Chromobox protein homolog 3 (CBX3), Salmo salar [B5X5R0]

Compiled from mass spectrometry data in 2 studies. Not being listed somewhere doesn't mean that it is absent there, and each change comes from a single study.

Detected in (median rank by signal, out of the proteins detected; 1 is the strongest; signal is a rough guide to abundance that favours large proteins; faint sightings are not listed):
pituitary gland  #670 of 9400 (1 study)
cerebellum  #1000 of 9300 (1 study)
skin mucus  #420 of 860 (1 study)
telencephalon  #2000 of 9700 (1 study)
optic tectum  #2700 of 9400 (1 study)
medulla oblongata  #4400 of 9100 (1 study)